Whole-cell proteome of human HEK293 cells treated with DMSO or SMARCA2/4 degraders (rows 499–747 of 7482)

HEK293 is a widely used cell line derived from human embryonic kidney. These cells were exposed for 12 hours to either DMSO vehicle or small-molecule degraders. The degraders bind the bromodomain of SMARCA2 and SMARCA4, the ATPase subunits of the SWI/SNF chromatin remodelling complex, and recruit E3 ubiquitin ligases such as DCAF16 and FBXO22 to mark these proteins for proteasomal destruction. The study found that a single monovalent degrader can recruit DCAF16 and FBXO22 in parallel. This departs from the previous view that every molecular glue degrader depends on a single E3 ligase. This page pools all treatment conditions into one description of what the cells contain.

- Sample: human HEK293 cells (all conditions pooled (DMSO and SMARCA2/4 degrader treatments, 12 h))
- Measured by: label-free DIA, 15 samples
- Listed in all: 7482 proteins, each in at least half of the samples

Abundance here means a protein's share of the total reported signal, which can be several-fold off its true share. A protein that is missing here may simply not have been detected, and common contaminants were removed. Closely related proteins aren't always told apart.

| gene | accession | protein | share (%) | found in |
| --- | --- | --- | --- | --- |
| U2SURP | O15042 | U2 snRNP-associated SURP motif-containing protein | 0.036 | 15/15 |
| LGALS3BP | Q08380 | Galectin-3-binding protein | 0.036 | 15/15 |
| SSB | P05455 | Lupus La protein | 0.035 | 15/15 |
| PRKDC | P78527 | DNA-dependent protein kinase catalytic subunit | 0.035 | 15/15 |
| PHGDH | O43175 | D-3-phosphoglycerate dehydrogenase | 0.035 | 15/15 |
| NCSTN | Q92542 | Nicastrin | 0.035 | 15/15 |
| S100A11 | P31949 | Protein S100-A11 | 0.035 | 15/15 |
| RBM4 | Q9BWF3 | RNA-binding protein 4 | 0.035 | 15/15 |
| RAB10 | P61026 | Ras-related protein Rab-10 | 0.035 | 15/15 |
| ECH1 | Q13011 | Delta(3,5)-Delta(2,4)-dienoyl-CoA isomerase, mitochondrial | 0.035 | 15/15 |
| SDHB | P21912 | Succinate dehydrogenase [ubiquinone] iron-sulfur subunit, mitochondrial | 0.035 | 15/15 |
| GNA13 | Q14344 | Guanine nucleotide-binding protein subunit alpha-13 | 0.035 | 15/15 |
| GNA11 | P29992 | Guanine nucleotide-binding protein subunit alpha-11 | 0.035 | 15/15 |
| RPL38 | P63173 | Large ribosomal subunit protein eL38 | 0.035 | 15/15 |
| SPTBN1 | Q01082 | Spectrin beta chain, non-erythrocytic 1 | 0.035 | 15/15 |
| SPTAN1 | Q13813 | Spectrin alpha chain, non-erythrocytic 1 | 0.035 | 15/15 |
| TXNDC12 | O95881 | Thioredoxin domain-containing protein 12 | 0.035 | 15/15 |
| PSMC4 | P43686 | 26S proteasome regulatory subunit 6B | 0.035 | 15/15 |
| UBE2N | P61088 | Ubiquitin-conjugating enzyme E2 N | 0.035 | 15/15 |
| ALDH7A1 | P49419 | Alpha-aminoadipic semialdehyde dehydrogenase | 0.034 | 15/15 |
| ANXA6 | P08133 | Annexin A6 | 0.034 | 15/15 |
| RRP1 | P56182 | Ribosomal RNA processing protein 1 homolog A | 0.034 | 15/15 |
| SNRNP200 | O75643 | U5 small nuclear ribonucleoprotein 200 kDa helicase | 0.034 | 15/15 |
| HLA-A | P04439 | HLA class I histocompatibility antigen, A alpha chain | 0.034 | 15/15 |
| TARDBP | Q13148 | TAR DNA-binding protein 43 | 0.034 | 15/15 |
| NUDT21 | O43809 | Cleavage and polyadenylation specificity factor subunit 5 | 0.034 | 15/15 |
| TMEM43 | Q9BTV4 | Transmembrane protein 43 | 0.034 | 15/15 |
| DDX6 | P26196 | Probable ATP-dependent RNA helicase DDX6 | 0.034 | 15/15 |
| EPB41L2 | O43491 | Band 4.1-like protein 2 | 0.034 | 15/15 |
| MLEC | Q14165 | Malectin | 0.034 | 15/15 |
| RBM3 | P98179 | RNA-binding protein 3 | 0.033 | 15/15 |
| MDH1 | P40925 | Malate dehydrogenase, cytoplasmic | 0.033 | 15/15 |
| SNRPA1 | P09661 | U2 small nuclear ribonucleoprotein A' | 0.033 | 15/15 |
| RALA | P11233 | Ras-related protein Ral-A | 0.033 | 15/15 |
| VAMP3 | Q15836 | Vesicle-associated membrane protein 3 | 0.033 | 15/15 |
| LONP1 | P36776 | Lon protease homolog, mitochondrial | 0.033 | 15/15 |
| TMCO1 | Q9UM00 | Calcium load-activated calcium channel | 0.033 | 15/15 |
| MPDU1 | O75352 | Mannose-P-dolichol utilization defect 1 protein | 0.033 | 15/15 |
| CPVL | Q9H3G5 | Probable serine carboxypeptidase CPVL | 0.033 | 15/15 |
| CHTOP | Q9Y3Y2 | Chromatin target of PRMT1 protein | 0.033 | 15/15 |
| NDUFA13 | Q9P0J0 | NADH dehydrogenase [ubiquinone] 1 alpha subcomplex subunit 13 | 0.033 | 14/15 |
| TUT4 | Q5TAX3 | Terminal uridylyltransferase 4 | 0.033 | 15/15 |
| SRP14 | P37108 | Signal recognition particle 14 kDa protein | 0.033 | 15/15 |
| PEBP1 | P30086 | Phosphatidylethanolamine-binding protein 1 | 0.033 | 15/15 |
| ENSEMBL:ENSBTAP00000024146 | ENSEMBL:ENSBTAP00000024146 |  | 0.033 | 15/15 |
| NIPSNAP2 | O75323 | Protein NipSnap homolog 2 | 0.033 | 15/15 |
| MT-ATP6 | P00846 | ATP synthase F(0) complex subunit a | 0.033 | 15/15 |
| AFG3L2 | Q9Y4W6 | Mitochondrial inner membrane m-AAA protease component AFG3L2 | 0.033 | 15/15 |
| TMED2 | Q15363 | Transmembrane emp24 domain-containing protein 2 | 0.033 | 15/15 |
| GDI2 | P50395 | Rab GDP dissociation inhibitor beta | 0.033 | 15/15 |
| TCOF1 | Q13428 | Treacle protein | 0.033 | 15/15 |
| EIF6 | P56537 | Eukaryotic translation initiation factor 6 | 0.033 | 15/15 |
| SRRT | Q9BXP5 | Serrate RNA effector molecule homolog | 0.033 | 15/15 |
| UFL1 | O94874 | E3 UFM1-protein ligase 1 | 0.033 | 15/15 |
| SSRP1 | Q08945 | FACT complex subunit SSRP1 | 0.032 | 15/15 |
| PSIP1 | O75475 | PC4 and SFRS1-interacting protein | 0.032 | 15/15 |
| TBCB | Q99426 | Tubulin-folding cofactor B | 0.032 | 15/15 |
| AHCY | P23526 | Adenosylhomocysteinase | 0.032 | 15/15 |
| ANXA7 | P20073 | Annexin A7 | 0.032 | 15/15 |
| NUDC | Q9Y266 | Nuclear migration protein nudC | 0.032 | 15/15 |
| DLST | P36957 | Dihydrolipoyllysine-residue succinyltransferase component of 2-oxoglutarate dehydrogenase complex, mitochondrial | 0.032 | 15/15 |
| ACADVL | P49748 | Very long-chain specific acyl-CoA dehydrogenase, mitochondrial | 0.032 | 15/15 |
| PRDX5 | P30044 | Peroxiredoxin-5, mitochondrial | 0.032 | 15/15 |
| CSE1L | P55060 | Exportin-2 | 0.032 | 15/15 |
| EIF3E | P60228 | Eukaryotic translation initiation factor 3 subunit E | 0.032 | 15/15 |
| MOGS | Q13724 | Mannosyl-oligosaccharide glucosidase | 0.032 | 15/15 |
| TMEM109 | Q9BVC6 | Voltage-gated monoatomic cation channel TMEM109 | 0.032 | 15/15 |
| HP1BP3 | Q5SSJ5 | Heterochromatin protein 1-binding protein 3 | 0.032 | 15/15 |
| SLC3A2 | P08195 | Amino acid transporter heavy chain SLC3A2 | 0.032 | 15/15 |
| EFTUD2 | Q15029 | 116 kDa U5 small nuclear ribonucleoprotein component | 0.032 | 15/15 |
| PRPF8 | Q6P2Q9 | Pre-mRNA-processing-splicing factor 8 | 0.032 | 15/15 |
| CEPT1 | Q9Y6K0 | Choline/ethanolaminephosphotransferase 1 | 0.032 | 15/15 |
| NDUFAF3 | Q9BU61 | NADH dehydrogenase [ubiquinone] 1 alpha subcomplex assembly factor 3 | 0.032 | 15/15 |
| NUP210 | Q8TEM1 | Nuclear pore membrane glycoprotein 210 | 0.032 | 15/15 |
| NDUFA9 | Q16795 | NADH dehydrogenase [ubiquinone] 1 alpha subcomplex subunit 9, mitochondrial | 0.032 | 15/15 |
| H1-10 | Q92522 | Histone H1.10 | 0.032 | 15/15 |
| CAPZA1 | P52907 | F-actin-capping protein subunit alpha-1 | 0.032 | 15/15 |
| CPSF6 | Q16630 | Cleavage and polyadenylation specificity factor subunit 6 | 0.032 | 15/15 |
| API5 | Q9BZZ5 | Apoptosis inhibitor 5 | 0.032 | 15/15 |
| RPS17 | P08708 | Small ribosomal subunit protein eS17 | 0.031 | 15/15 |
| DHCR7 | Q9UBM7 | 7-dehydrocholesterol reductase | 0.031 | 15/15 |
| GLS | O94925 | Glutaminase kidney isoform, mitochondrial | 0.031 | 15/15 |
| VMA21 | Q3ZAQ7 | Vacuolar ATPase assembly integral membrane protein VMA21 | 0.031 | 15/15 |
| RBM8A | Q9Y5S9 | RNA-binding protein 8A | 0.031 | 15/15 |
| DHCR24 | Q15392 | Delta(24)-sterol reductase | 0.031 | 15/15 |
| ERO1A | Q96HE7 | ERO1-like protein alpha | 0.031 | 15/15 |
| SAFB | Q15424 | Scaffold attachment factor B1 | 0.031 | 15/15 |
| DHX15 | O43143 | ATP-dependent RNA helicase DHX15 | 0.031 | 15/15 |
| TUBB6 | Q9BUF5 | Tubulin beta-6 chain | 0.031 | 15/15 |
| ACO2 | Q99798 | Aconitate hydratase, mitochondrial | 0.031 | 15/15 |
| HADH | Q16836 | Hydroxyacyl-coenzyme A dehydrogenase, mitochondrial | 0.031 | 15/15 |
| GALNT2 | Q10471 | Polypeptide N-acetylgalactosaminyltransferase 2 | 0.031 | 15/15 |
| NCLN | Q969V3 | BOS complex subunit NCLN | 0.031 | 15/15 |
| PRMT1 | Q99873 | Protein arginine N-methyltransferase 1 | 0.031 | 15/15 |
| ARHGDIA | P52565 | Rho GDP-dissociation inhibitor 1 | 0.031 | 15/15 |
| ARL6IP1 | Q15041 | ADP-ribosylation factor-like protein 6-interacting protein 1 | 0.031 | 15/15 |
| WDR18 | Q9BV38 | WD repeat-containing protein 18 | 0.031 | 15/15 |
| ATP6V0D1 | P61421 | V-type proton ATPase subunit d 1 | 0.031 | 15/15 |
| TALDO1 | P37837 | Transaldolase | 0.03 | 15/15 |
| ARL8B | Q9NVJ2 | ADP-ribosylation factor-like protein 8B | 0.03 | 15/15 |
| ALDH5A1 | P51649 | Succinate-semialdehyde dehydrogenase, mitochondrial | 0.03 | 15/15 |
| COPA | P53621 | Coatomer subunit alpha | 0.03 | 15/15 |
| CADM1 | Q9BY67 | Cell adhesion molecule 1 | 0.03 | 15/15 |
| EIF2S3 | P41091 | Eukaryotic translation initiation factor 2 subunit 3 | 0.03 | 15/15 |
| PPIF | P30405 | Peptidyl-prolyl cis-trans isomerase F, mitochondrial | 0.03 | 15/15 |
| ARPC4 | P59998 | Actin-related protein 2/3 complex subunit 4 | 0.03 | 15/15 |
| TKT | P29401 | Transketolase | 0.03 | 15/15 |
| NSF | P46459 | Vesicle-fusing ATPase | 0.03 | 15/15 |
| GSTO1 | P78417 | Glutathione S-transferase omega-1 | 0.03 | 15/15 |
| GLRX3 | O76003 | Glutaredoxin-3 | 0.03 | 15/15 |
| RARS1 | P54136 | Arginine--tRNA ligase, cytoplasmic | 0.03 | 15/15 |
| TIAL1 | Q01085 | Nucleolysin TIAR | 0.03 | 15/15 |
| SYNGR2 | O43760 | Synaptogyrin-2 | 0.03 | 15/15 |
| VAMP8 | Q9BV40 | Vesicle-associated membrane protein 8 | 0.03 | 15/15 |
| LETM1 | O95202 | Mitochondrial proton/calcium exchanger protein | 0.03 | 15/15 |
| TMED9 | Q9BVK6 | Transmembrane emp24 domain-containing protein 9 | 0.03 | 15/15 |
| PSMC5 | P62195 | 26S proteasome regulatory subunit 8 | 0.03 | 15/15 |
| CYC1 | P08574 | Cytochrome c1, heme protein, mitochondrial | 0.03 | 15/15 |
| TARS1 | P26639 | Threonine--tRNA ligase 1, cytoplasmic | 0.03 | 15/15 |
| UBE2I | P63279 | SUMO-conjugating enzyme UBC9 | 0.03 | 15/15 |
| MRPL9 | Q9BYD2 | Large ribosomal subunit protein bL9m | 0.03 | 15/15 |
| ACAT2 | Q9BWD1 | Acetyl-CoA acetyltransferase, cytosolic | 0.03 | 15/15 |
| LIN7C | Q9NUP9 | Protein lin-7 homolog C | 0.03 | 15/15 |
| EDF1 | O60869 | Endothelial differentiation-related factor 1 | 0.029 | 15/15 |
| HRAS | P01112 | GTPase HRas | 0.029 | 15/15 |
| PGRMC2 | O15173 | Membrane-associated progesterone receptor component 2 | 0.029 | 15/15 |
| MRPS34 | P82930 | Small ribosomal subunit protein mS34 | 0.029 | 15/15 |
| BUB3 | O43684 | Mitotic checkpoint protein BUB3 | 0.029 | 15/15 |
| FKBP4 | Q02790 | Peptidyl-prolyl cis-trans isomerase FKBP4 | 0.029 | 15/15 |
| SRSF11 | Q05519 | Serine/arginine-rich splicing factor 11 | 0.029 | 15/15 |
| TECR | Q9NZ01 | Very-long-chain enoyl-CoA reductase | 0.029 | 15/15 |
| EIF3C | Q99613 | Eukaryotic translation initiation factor 3 subunit C | 0.029 | 15/15 |
| DPM1 | O60762 | Dolichol-phosphate mannosyltransferase subunit 1 | 0.029 | 15/15 |
| HMGA1 | P17096 | High mobility group protein HMG-I/HMG-Y | 0.029 | 15/15 |
| MRPL50 | Q8N5N7 | Large ribosomal subunit protein mL50 | 0.029 | 15/15 |
| ATP5MK | Q96IX5 | ATP synthase F(0) complex subunit k, mitochondrial | 0.029 | 15/15 |
| TIMM44 | O43615 | Mitochondrial import inner membrane translocase subunit TIM44 | 0.029 | 15/15 |
| ANXA11 | P50995 | Annexin A11 | 0.029 | 15/15 |
| ZNF207 | O43670 | BUB3-interacting and GLEBS motif-containing protein ZNF207 | 0.029 | 15/15 |
| HCFC1 | P51610 | Host cell factor 1 | 0.029 | 15/15 |
| IARS2 | Q9NSE4 | Isoleucine--tRNA ligase, mitochondrial | 0.029 | 15/15 |
| NOMO1 | Q15155 | BOS complex subunit NOMO1 | 0.029 | 15/15 |
| FSCN1 | Q16658 | Fascin | 0.029 | 15/15 |
| BRI3BP | Q8WY22 | BRI3-binding protein | 0.028 | 15/15 |
| DARS1 | P14868 | Aspartate--tRNA ligase, cytoplasmic | 0.028 | 15/15 |
| COX7A2 | P14406 | Cytochrome c oxidase subunit 7A2, mitochondrial | 0.028 | 15/15 |
| SIGMAR1 | Q99720 | Sigma non-opioid intracellular receptor 1 | 0.028 | 15/15 |
| MRPL38 | Q96DV4 | Large ribosomal subunit protein mL38 | 0.028 | 15/15 |
| H2BC26 | Q8N257 | Histone H2B type 3-B | 0.028 | 15/15 |
| SRP9 | P49458 | Signal recognition particle 9 kDa protein | 0.028 | 15/15 |
| SKP1 | P63208 | S-phase kinase-associated protein 1 | 0.028 | 15/15 |
| SLC25A13 | Q9UJS0 | Electrogenic aspartate/glutamate antiporter SLC25A13, mitochondrial | 0.028 | 15/15 |
| EPRS1 | P07814 | Bifunctional glutamate/proline--tRNA ligase | 0.028 | 15/15 |
| MESD | Q14696 | LRP chaperone MESD | 0.028 | 15/15 |
| GGH | Q92820 | Gamma-glutamyl hydrolase | 0.028 | 15/15 |
| NDUFA8 | P51970 | NADH dehydrogenase [ubiquinone] 1 alpha subcomplex subunit 8 | 0.028 | 15/15 |
| KTN1 | Q86UP2 | Kinectin | 0.028 | 15/15 |
| GHITM | Q9H3K2 | Growth hormone-inducible transmembrane protein | 0.028 | 15/15 |
| NDUFB10 | O96000 | NADH dehydrogenase [ubiquinone] 1 beta subcomplex subunit 10 | 0.028 | 15/15 |
| NOLC1 | Q14978 | Nucleolar and coiled-body phosphoprotein 1 | 0.028 | 15/15 |
| ECI1 | P42126 | Enoyl-CoA delta isomerase 1, mitochondrial | 0.028 | 15/15 |
| PSMA4 | P25789 | Proteasome subunit alpha type-4 | 0.027 | 15/15 |
| PELP1 | Q8IZL8 | Proline-, glutamic acid- and leucine-rich protein 1 | 0.027 | 15/15 |
| FKBP8 | Q14318 | Peptidyl-prolyl cis-trans isomerase FKBP8 | 0.027 | 15/15 |
| FKBP10 | Q96AY3 | Peptidyl-prolyl cis-trans isomerase FKBP10 | 0.027 | 15/15 |
| NUMA1 | Q14980 | Nuclear mitotic apparatus protein 1 | 0.027 | 15/15 |
| ACIN1 | Q9UKV3 | Apoptotic chromatin condensation inducer in the nucleus | 0.027 | 15/15 |
| SEC63 | Q9UGP8 | Translocation protein SEC63 homolog | 0.027 | 15/15 |
| PPP2CA | P67775 | Serine/threonine-protein phosphatase 2A catalytic subunit alpha isoform | 0.027 | 15/15 |
| REEP5 | Q00765 | Receptor expression-enhancing protein 5 | 0.027 | 15/15 |
| RCN2 | Q14257 | Reticulocalbin-2 | 0.027 | 15/15 |
| TMED10 | P49755 | Transmembrane emp24 domain-containing protein 10 | 0.027 | 15/15 |
| PNPT1 | Q8TCS8 | Polyribonucleotide nucleotidyltransferase 1, mitochondrial | 0.027 | 15/15 |
| RCC1 | P18754 | Regulator of chromosome condensation | 0.027 | 15/15 |
| RRBP1 | Q9P2E9 | Ribosome-binding protein 1 | 0.027 | 15/15 |
| LIMA1 | Q9UHB6 | LIM domain and actin-binding protein 1 | 0.027 | 15/15 |
| SMARCA5 | O60264 | SWI/SNF-related matrix-associated actin-dependent regulator of chromatin subfamily A member 5 | 0.027 | 15/15 |
| ACADSB | P45954 | Short/branched chain specific acyl-CoA dehydrogenase, mitochondrial | 0.027 | 15/15 |
| CISD2 | Q8N5K1 | CDGSH iron-sulfur domain-containing protein 2 | 0.027 | 15/15 |
| SRPRB | Q9Y5M8 | Signal recognition particle receptor subunit beta | 0.027 | 15/15 |
| MTHFD1L | Q6UB35 | Monofunctional C1-tetrahydrofolate synthase, mitochondrial | 0.027 | 15/15 |
| TNPO1 | Q92973 | Transportin-1 | 0.027 | 15/15 |
| PNN | Q9H307 | Pinin | 0.027 | 15/15 |
| DARS2 | Q6PI48 | Aspartate--tRNA ligase, mitochondrial | 0.027 | 15/15 |
| LUC7L2 | Q9Y383 | Putative RNA-binding protein Luc7-like 2 | 0.027 | 15/15 |
| ACLY | P53396 | ATP-citrate synthase | 0.026 | 15/15 |
| PPP1CA | P62136 | Serine/threonine-protein phosphatase PP1-alpha catalytic subunit | 0.026 | 15/15 |
| SARS2 | Q9NP81 | Serine--tRNA ligase, mitochondrial | 0.026 | 15/15 |
| COMT | P21964 | Catechol O-methyltransferase | 0.026 | 15/15 |
| PMPCA | Q10713 | Mitochondrial-processing peptidase subunit alpha | 0.026 | 15/15 |
| PPA1 | Q15181 | Inorganic pyrophosphatase | 0.026 | 15/15 |
| GTF2I | P78347 | General transcription factor II-I | 0.026 | 15/15 |
| CDIPT | O14735 | CDP-diacylglycerol--inositol 3-phosphatidyltransferase | 0.026 | 15/15 |
| EPB41L3 | Q9Y2J2 | Band 4.1-like protein 3 | 0.026 | 15/15 |
| EIF3I | Q13347 | Eukaryotic translation initiation factor 3 subunit I | 0.026 | 15/15 |
| ABCB6 | Q9NP58 | ATP-binding cassette sub-family B member 6 | 0.026 | 15/15 |
| HINT1 | P49773 | Adenosine 5'-monophosphoramidase HINT1 | 0.026 | 15/15 |
| MTCH1 | Q9NZJ7 | Mitochondrial carrier homolog 1 | 0.026 | 15/15 |
| POTEI | P0CG38 | POTE ankyrin domain family member I | 0.026 | 15/15 |
| NDUFB6 | O95139 | NADH dehydrogenase [ubiquinone] 1 beta subcomplex subunit 6 | 0.026 | 15/15 |
| RAB9A | P51151 | Ras-related protein Rab-9A | 0.026 | 15/15 |
| CAND1 | Q86VP6 | Cullin-associated NEDD8-dissociated protein 1 | 0.026 | 15/15 |
| EIF3A | Q14152 | Eukaryotic translation initiation factor 3 subunit A | 0.026 | 15/15 |
| MYH10 | P35580 | Myosin-10 | 0.026 | 15/15 |
| TOR1AIP2 | Q8NFQ8 | Torsin-1A-interacting protein 2 | 0.026 | 15/15 |
| CDK1 | P06493 | Cyclin-dependent kinase 1 | 0.026 | 15/15 |
| NDUFS1 | P28331 | NADH-ubiquinone oxidoreductase 75 kDa subunit, mitochondrial | 0.026 | 15/15 |
| CUTA | O60888 | Protein CutA | 0.026 | 14/15 |
| SEC11A | P67812 | Signal peptidase complex catalytic subunit SEC11A | 0.026 | 15/15 |
| PCMT1 | P22061 | Protein-L-isoaspartate(D-aspartate) O-methyltransferase | 0.026 | 15/15 |
| PPP1CC | P36873 | Serine/threonine-protein phosphatase PP1-gamma catalytic subunit | 0.026 | 15/15 |
| PRPF40A | O75400 | Pre-mRNA-processing factor 40 homolog A | 0.026 | 15/15 |
| COPB2 | P35606 | Coatomer subunit beta' | 0.026 | 15/15 |
| NASP | P49321 | Nuclear autoantigenic sperm protein | 0.026 | 15/15 |
| MSN | P26038 | Moesin | 0.026 | 15/15 |
| HSDL2 | Q6YN16 | Hydroxysteroid dehydrogenase-like protein 2 | 0.025 | 15/15 |
| CLPTM1 | O96005 | Putative lipid scramblase CLPTM1 | 0.025 | 15/15 |
| TRA2B | P62995 | Transformer-2 protein homolog beta | 0.025 | 15/15 |
| NDUFA5 | Q16718 | NADH dehydrogenase [ubiquinone] 1 alpha subcomplex subunit 5 | 0.025 | 15/15 |
| TMEM30A | Q9NV96 | Cell cycle control protein 50A | 0.025 | 15/15 |
| TMEM160 | Q9NX00 | Transmembrane protein 160 | 0.025 | 15/15 |
| FDX1 | P10109 | Adrenodoxin, mitochondrial | 0.025 | 15/15 |
| NDUFS8 | O00217 | NADH dehydrogenase [ubiquinone] iron-sulfur protein 8, mitochondrial | 0.025 | 15/15 |
| RAB21 | Q9UL25 | Ras-related protein Rab-21 | 0.025 | 15/15 |
| RBM25 | P49756 | RNA-binding protein 25 | 0.025 | 15/15 |
| ATP6V1A | P38606 | V-type proton ATPase catalytic subunit A | 0.025 | 15/15 |
| EMC2 | Q15006 | ER membrane protein complex subunit 2 | 0.025 | 15/15 |
| TOMM22 | Q9NS69 | Mitochondrial import receptor subunit TOM22 homolog | 0.025 | 15/15 |
| SF1 | Q15637 | Splicing factor 1 | 0.025 | 15/15 |
| OXCT1 | P55809 | Succinyl-CoA:3-ketoacid coenzyme A transferase 1, mitochondrial | 0.025 | 15/15 |
| SUCLA2 | Q9P2R7 | Succinate--CoA ligase [ADP-forming] subunit beta, mitochondrial | 0.025 | 15/15 |
| NUP205 | Q92621 | Nuclear pore complex protein Nup205 | 0.025 | 15/15 |
| ABCD3 | P28288 | ATP-binding cassette sub-family D member 3 | 0.025 | 15/15 |
| MRPL37 | Q9BZE1 | Large ribosomal subunit protein mL37 | 0.025 | 15/15 |
| AGPS | O00116 | Alkyldihydroxyacetonephosphate synthase, peroxisomal | 0.025 | 15/15 |
| TMEM97 | Q5BJF2 | Sigma intracellular receptor 2 | 0.025 | 15/15 |
| ALDH3A2 | P51648 | Aldehyde dehydrogenase family 3 member A2 | 0.025 | 15/15 |
| TRA2A | Q13595 | Transformer-2 protein homolog alpha | 0.025 | 15/15 |
| IDH2 | P48735 | Isocitrate dehydrogenase [NADP], mitochondrial | 0.024 | 15/15 |
| NDUFS7 | O75251 | NADH dehydrogenase [ubiquinone] iron-sulfur protein 7, mitochondrial | 0.024 | 15/15 |
| IRS4 | O14654 | Insulin receptor substrate 4 | 0.024 | 15/15 |
| NNT | Q13423 | NAD(P) transhydrogenase, mitochondrial | 0.024 | 15/15 |
| CDC5L | Q99459 | Cell division cycle 5-like protein | 0.024 | 15/15 |
| AP2B1 | P63010 | AP-2 complex subunit beta | 0.024 | 15/15 |
| PSMA7 | O14818 | Proteasome subunit alpha type-7 | 0.024 | 15/15 |
| VCL | P18206 | Vinculin | 0.024 | 15/15 |
| SGPL1 | O95470 | Sphingosine-1-phosphate lyase 1 | 0.024 | 15/15 |
| OSTC | Q9NRP0 | Oligosaccharyltransferase complex subunit OSTC | 0.024 | 15/15 |
| MRPL11 | Q9Y3B7 | Large ribosomal subunit protein uL11m | 0.024 | 15/15 |